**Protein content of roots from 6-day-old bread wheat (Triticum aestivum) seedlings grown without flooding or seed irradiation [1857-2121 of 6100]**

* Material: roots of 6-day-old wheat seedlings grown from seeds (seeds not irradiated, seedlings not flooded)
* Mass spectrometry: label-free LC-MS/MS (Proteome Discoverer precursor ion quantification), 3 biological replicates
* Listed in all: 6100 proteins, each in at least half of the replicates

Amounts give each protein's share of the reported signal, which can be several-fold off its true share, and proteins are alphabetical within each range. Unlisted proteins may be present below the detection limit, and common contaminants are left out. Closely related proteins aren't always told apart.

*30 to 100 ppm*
Symbol	Protein name
A0A2Z2GV54	30S ribosomal protein S2, chloroplastic
A0A3B5YSY9	Carboxypeptidase
A0A3B5YYN4	Branched-chain-amino-acid aminotransferase
A0A3B5ZNJ3	Mannan endo-1,4-beta-mannosidase
A0A3B6AZK3	AAI domain-containing protein
A0A3B6EGV2	GDSL esterase/lipase
A0A3B6GRB8	VHS domain-containing protein
A0A3B6GT33	GDSL esterase/lipase
A0A3B6H2M0	60S ribosomal protein L38
A0A3B6IR47	Uncharacterized protein
A0A3B6IWT8	Nascent polypeptide-associated complex subunit beta
A0A3B6IZ21	PCI domain-containing protein
A0A3B6JNS3	Calcium-binding EF hand family protein
A0A3B6KTN2	O-methyltransferase domain-containing protein
A0A3B6NKE4	Uncharacterized protein
A0A3B6NXJ3	Uncharacterized protein
A0A3B6PJL2	Succinate-semialdehyde dehydrogenase
A0A3B6PLT1	Glutathione peroxidase
A0A3B6PSA8	CYTOSOL_AP domain-containing protein
A0A3B6QBW5	Pentatricopeptide repeat-containing protein-mitochondrial domain-containing protein
A0A3B6TNF4	FAD-binding PCMH-type domain-containing protein
A0A3B6TWP7	Tr-type G domain-containing protein
A0A3B6UC80	SCD domain-containing protein
A0A6M3WGV9	Histone deacetylase HDT701 protein D
AEX81_00014	Putative polygalacturonase
CAD-D6	PKS_ER domain-containing protein
CAMPLR22A2D_LOCUS309	Genome assembly, chromosome: II
CAMPLR22A2D_LOCUS3293	Genome assembly, chromosome: II
CAMPLR22A2D_LOCUS3635	Isocitrate dehydrogenase
CAMPLR22A2D_LOCUS3663	Ammonium transporter
CAMPLR22A2D_LOCUS4271	Coproporphyrinogen oxidase
CAMPLR22A2D_LOCUS5684	Genome assembly, chromosome: II
Chi-D1	Chalcone-flavonone isomerase family protein
ECR-A	Enoyl-CoA reductase-A
GT47-13	Glycosyltransferase 47
IPP1-1	Inorganic diphosphatase
LOC100136978	Bowman-Birk trypsin inhibitor-like protein
LOC100415831	Autophagy-related protein 3
LOC101669839	Uncharacterized protein
LOC123042909	Peroxidase
LOC123043405	Thioredoxin-like_fold domain-containing protein
LOC123044028	Xylulose kinase
LOC123045501	L-ascorbate peroxidase
LOC123045505	RCC1-like domain-containing protein
LOC123045982	TOG domain-containing protein
LOC123046121	(3R)-hydroxymyristoyl-[acyl-carrier-protein] dehydratase
LOC123046525	Uncharacterized protein
LOC123046881	Glycosyltransferase 61 catalytic domain-containing protein
LOC123047441	Mevalonate kinase
LOC123047544	Peroxidase
LOC123050069	Acetyltransferase
LOC123051762	WD_REPEATS_REGION domain-containing protein
LOC123051950	Pectin acetylesterase
LOC123052627	ALOG domain-containing protein
LOC123053977	Peptidase_M28 domain-containing protein
LOC123054616	Peroxisomal adenine nucleotide carrier 1
LOC123054822	Molybdopterin molybdenumtransferase
LOC123055100	Cation-transporting ATPase
LOC123055175	Anamorsin homolog
LOC123058353	Aldedh domain-containing protein
LOC123059787	Glycosyltransferase
LOC123059821	Omp85 domain-containing protein
LOC123060784	Uncharacterized protein
LOC123061469	Usp domain-containing protein
LOC123061644	Pyruvate kinase
LOC123061748	SurE domain-containing protein
LOC123062338	Glycosyltransferase
LOC123062556	Inositol-tetrakisphosphate 1-kinase
LOC123063422	Glucan endo-1,3-beta-D-glucosidase
LOC123064493	Peptidase A1 domain-containing protein
LOC123064755	Uncharacterized protein
LOC123067621	Large ribosomal subunit protein bL21m
LOC123069587	MoCF_biosynth domain-containing protein
LOC123069738	Coatomer subunit beta
LOC123070760	Eukaryotic translation initiation factor 5B
LOC123077385	NAD(P)H dehydrogenase (quinone)
LOC123077445	Fe2OG dioxygenase domain-containing protein
LOC123078190	Importin N-terminal domain-containing protein
LOC123078575	Uncharacterized protein
LOC123078709	Vacuolar ATP synthase subunit E
LOC123079516	Uncharacterized protein
LOC123079896	Peroxin-7
LOC123080740	OMPdecase
LOC123080747	Lactase
LOC123081930	alanine--glyoxylate transaminase
LOC123083170	Peroxidase
LOC123084848	Uncharacterized protein
LOC123085026	Glyco_hyd_65N_2 domain-containing protein
LOC123085137	Protein kinase domain-containing protein
LOC123085339	ERAD-associated E3 ubiquitin-protein ligase component HRD3A
LOC123085352	Importin N-terminal domain-containing protein
LOC123085613	[Acyl-carrier-protein] S-malonyltransferase
LOC123087068	Peptide transporter
LOC123087112	1-phosphatidylinositol 4-kinase
LOC123087727	Trafficking protein particle complex subunit
LOC123087782	CMP/dCMP-type deaminase domain-containing protein
LOC123090847	Protein CASP
LOC123091799	UDP-arabinopyranose mutase
LOC123091976	40S ribosomal protein S21
LOC123092032	plant cystathionine gamma-synthase
LOC123092125	ADP-ribosylation factor-like protein
LOC123092313	RNA helicase
LOC123092521	GST N-terminal domain-containing protein
LOC123092522	GST N-terminal domain-containing protein
LOC123093120	PCI domain-containing protein
LOC123093358	CN hydrolase domain-containing protein
LOC123094934	GST N-terminal domain-containing protein
LOC123095652	Aminopeptidase
LOC123095660	RRM domain-containing protein
LOC123095906	UDP-glucose 6-dehydrogenase
LOC123096477	Saposin B-type domain-containing protein
LOC123097261	DEK_C domain-containing protein
LOC123097841	Uncharacterized protein
LOC123097879	Arf-GAP domain-containing protein
LOC123098313	NTP_transferase domain-containing protein
LOC123098455	FAD_binding_3 domain-containing protein
LOC123098621	Ubiquitin-fold modifier-conjugating enzyme 1
LOC123098876	Ubiquitin-like protein
LOC123099002	UBC core domain-containing protein
LOC123099161	PKS_ER domain-containing protein
LOC123102141	SAM_MPBQ_MSBQ_MT domain-containing protein
LOC123102393	Single-stranded DNA binding protein Ssb-like OB fold domain-containing protein
LOC123102552	Prefoldin subunit 3
LOC123102925	HECT-type E3 ubiquitin transferase
LOC123103339	NAD(P)-bd_dom domain-containing protein
LOC123104952	Lipoxygenase
LOC123105345	25.3 kDa vesicle transport protein
LOC123105392	PITH domain-containing protein
LOC123107185	Phytocyanin domain-containing protein
LOC123110091	Phosphoinositide phosphatase SAC9
LOC123110140	Thaumatin-like protein
LOC123110845	Probable bifunctional methylthioribulose-1-phosphate dehydratase/enolase-phosphatase E1
LOC123111406	Ferritin
LOC123111763	Protein arginine N-methyltransferase 1
LOC123112165	Asparagine--tRNA ligase
LOC123112469	Chitinase
LOC123112470	MBD domain-containing protein
LOC123112560	Ribulose-phosphate 3-epimerase
LOC123112892	WD_REPEATS_REGION domain-containing protein
LOC123113328	Beta-glucosidase
LOC123113497	Citrate synthase
LOC123113569	Ferredoxin--NADP reductase, chloroplastic
LOC123114187	Nicotinate phosphoribosyltransferase
LOC123114442	CBS domain-containing protein
LOC123119003	NAD(P)H dehydrogenase (quinone)
LOC123120361	Peroxidase
LOC123120902	Phosphoglycolate phosphatase
LOC123121998	ER membrane protein complex subunit 3
LOC123122250	RHOMBOID-like protein
LOC123122733	WD_REPEATS_REGION domain-containing protein
LOC123123007	Thioredoxin domain-containing protein
LOC123123094	Endoplasmic reticulum vesicle transporter C-terminal domain-containing protein
LOC123124695	Uncharacterized protein
LOC123125438	xanthine dehydrogenase
LOC123127363	Methyltransferase
LOC123127855	STI1 domain-containing protein
LOC123128852	Aldedh domain-containing protein
LOC123129105	AMP deaminase
LOC123129898	Uncharacterized protein
LOC123131903	Methenyltetrahydrofolate cyclohydrolase
LOC123132233	26S proteasome non-ATPase regulatory subunit 2 homolog
LOC123135973	3-isopropylmalate dehydratase
LOC123136002	ER membrane protein complex subunit 2
LOC123136306	Protein-serine/threonine phosphatase
LOC123136939	Nuclear pore complex protein NUP205
LOC123137571	Thioredoxin domain-containing protein
LOC123137585	Enoyl reductase (ER) domain-containing protein
LOC123137692	Uncharacterized protein
LOC123137945	Aminotran_1_2 domain-containing protein
LOC123138300	Armadillo repeat-containing protein 6
LOC123138379	PALP domain-containing protein
LOC123139911	Deoxyhypusine hydroxylase
LOC123141449	Delta(3)-Delta(2)-enoyl-CoA isomerase
LOC123143503	Eukaryotic translation initiation factor 3 subunit F
LOC123143587	Uncharacterized protein
LOC123144779	Acetohydroxy-acid synthase small subunit
LOC123145139	M20_dimer domain-containing protein
LOC123145675	Glabrous enhancer-binding protein-like DBD domain-containing protein
LOC123145716	Allene-oxide cyclase
LOC123146170	SAC domain-containing protein
LOC123146178	Aldo_ket_red domain-containing protein
LOC123148231	Peptidase_S9 domain-containing protein
LOC123149370	4-coumarate--CoA ligase
LOC123150226	Caffeoyl-CoA O-methyltransferase
LOC123150354	Peptidase_S9 domain-containing protein
LOC123150442	Large ribosomal subunit protein mL46
LOC123150950	Transmembrane 9 superfamily member
LOC123151591	DOMON domain-containing protein
LOC123152285	Epimerase domain-containing protein
LOC123155636	Aldedh domain-containing protein
LOC123156793	Alpha-mannosidase
LOC123156874	TPT domain-containing protein
LOC123156878	PKS_ER domain-containing protein
LOC123157133	UDP-sugar pyrophosphorylase
LOC123157367	DJ-1/PfpI domain-containing protein
LOC123158875	Uncharacterized protein
LOC123159974	Serine/threonine-protein phosphatase
LOC123160117	V-SNARE coiled-coil homology domain-containing protein
LOC123160146	Signal sequence receptor subunit alpha
LOC123160181	Haloacid dehalogenase-like hydrolase domain-containing protein 3
LOC123161118	Ubiquitin thioesterase
LOC123161534	Protein-serine/threonine phosphatase
LOC123162852	Elongation factor G, mitochondrial
LOC123164118	Ribosomal protein L5
LOC123164564	Calcium-binding EF hand family protein
LOC123164782	Serine/threonine-protein phosphatase
LOC123164910	AMP-binding domain-containing protein
LOC123165837	HATPase_c domain-containing protein
LOC123165959	PNP_UDP_1 domain-containing protein
LOC123166195	Esterase
LOC123166651	aldehyde oxidase
LOC123166769	Glutaredoxin-dependent peroxiredoxin
LOC123166976	Thaumatin-like protein
LOC123167380	PHB domain-containing protein
LOC123167814	U-box domain-containing protein
LOC123168031	WD_REPEATS_REGION domain-containing protein
LOC123168051	Flavonoid 3',5'-hydroxylase
LOC123168065	Uncharacterized protein
LOC123172059	Proteasome subunit alpha type
LOC123180126	CS domain-containing protein
LOC123180290	Acetylornithine transaminase
LOC123180322	Nitrogen regulatory protein P-II homolog
LOC123180503	CULLIN_2 domain-containing protein
LOC123180515	Chromatin-remodeling complex ATPase
LOC123180570	Nfu_N domain-containing protein
LOC123181221	Thioredoxin domain-containing protein
LOC123181295	SH3 domain-containing protein
LOC123181524	Phagocyte signaling-impaired protein
LOC123181844	Annexin
LOC123181845	Annexin
LOC123182455	Cysteine proteinase inhibitor
LOC123182681	ABC transporter domain-containing protein
LOC123187158	Uncharacterized protein
LOC123187983	Peptidase_S9 domain-containing protein
LOC123188091	Importin N-terminal domain-containing protein
LOC123188425	RRM domain-containing protein
LOC123189029	Acyl-[acyl-carrier-protein] desaturase
LOC123189538	Eukaryotic translation initiation factor 4B1
LOC123189667	MI domain-containing protein
LOC123189959	XendoU domain-containing protein
LOC123190182	2,4-dienoyl-CoA reductase [(3E)-enoyl-CoA-producing]
LOC123190473	Acyl transferase 4
LOC123191116	Protein kinase domain-containing protein
LOC542958	Sucrose-phosphate synthase
LOC543005	Acyl-[acyl-carrier-protein] hydrolase
LOC543072	Beta-glucosidase
LOC543158	Mitochondrial ATP synthase
LOC543340	Uncharacterized protein
LOC780626	Histone deacetylase HDAC2
NRX	Nucleoredoxin
pox1	Peroxidase
TAVDAC2	Voltage dependent anion channel (VDAC)
THI1	Thiamine thiazole synthase, chloroplastic
TRAES_3BF002600120CFD_c1	Profilin
TRAES_3BF002700080CFD_c1	Uncharacterized protein
TRAES_3BF009800040CFD_c1	Protein kinase domain-containing protein
TRAES_3BF023000050CFD_c1	Aspartate aminotransferase
TRAES_3BF052300110CFD_c1	Uncharacterized protein
TRAES_3BF075800070CFD_c1	Germin-like protein
TRAES_3BF078000050CFD_c1	WPP domain-containing protein
TRAES_3BF083800010CFD_c1	Shikimate dehydrogenase
TRAES_3BF152900030CFD_c1	RRM domain-containing protein
TRAES_3BF175400030CFD_c1	Threonyl-tRNA synthetase
ureG	Urease accessory protein G
wPR4g	Genome assembly, chromosome: II